60S ribosomal protein L6, putative (LDBPK_330770), Leishmania donovani

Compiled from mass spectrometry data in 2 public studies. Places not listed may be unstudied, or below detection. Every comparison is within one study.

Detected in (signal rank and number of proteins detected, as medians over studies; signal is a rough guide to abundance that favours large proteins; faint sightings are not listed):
axenic amastigotes — rank 460 of 2500 (1 study)
cultured cells — rank 940 of 5800 (2 studies, 43 to 1800)

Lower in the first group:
48 h putrescine starvation vs putrescine-supplemented 0 h, in Leishmania donovani ornithine decarboxylase deletion (del-odc) promastigotes: 1.6-fold (n=3)